Metabolites identified in herbarium specimens of Solanum caavurana

This page covers extracts of pressed, dried specimens of Solanum caavurana from a herbarium in Rio de Janeiro, profiled by LC-MS/MS. Names come from matching fragment spectra to reference libraries. Herbarium material can retain many stable secondary metabolites, though labile compounds tend to be lost with age.

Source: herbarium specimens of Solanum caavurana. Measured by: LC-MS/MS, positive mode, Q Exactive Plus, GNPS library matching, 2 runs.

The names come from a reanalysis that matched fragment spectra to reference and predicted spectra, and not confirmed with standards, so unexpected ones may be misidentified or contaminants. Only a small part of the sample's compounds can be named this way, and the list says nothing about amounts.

Molecule	Runs seen in
Loliolide	2/2
3,4-Dimethoxycinnamic acid	1/2
Caffeoylputrescine	1/2
Coniferyl aldehyde	1/2
Tetrahydroharman-3-carboxylic acid	1/2

Most identifications are phenylpropanoid derivatives: caffeoylputrescine, coniferyl aldehyde and a dimethoxycinnamic acid. Caffeoylputrescine belongs to the hydroxycinnamic acid amides that are characteristic of Solanaceae.